## Solute carrier organic anion transporter family member (Oatp58Da), Drosophila melanogaster

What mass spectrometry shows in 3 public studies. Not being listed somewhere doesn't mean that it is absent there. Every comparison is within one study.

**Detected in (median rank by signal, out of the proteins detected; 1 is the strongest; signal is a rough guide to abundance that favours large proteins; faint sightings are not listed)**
* larva [rank 340 of 5000 (1 study)]
* prepupa [rank 1400 of 6900 (1 study)]

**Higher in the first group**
* POLγ exonuclease-deficient mtDNA mutator vs tamas wild-type control, in fat body of third instar Drosophila melanogaster larvae: 3.5× (n=4)
* Lsp2 knockdown vs control, in Drosophila melanogaster prepupae: 1.6× (n=6)

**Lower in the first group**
* P. entomophila infection (16 h) vs uninfected, in dissected guts of adult female Drosophila melanogaster: 2.2× (n=5)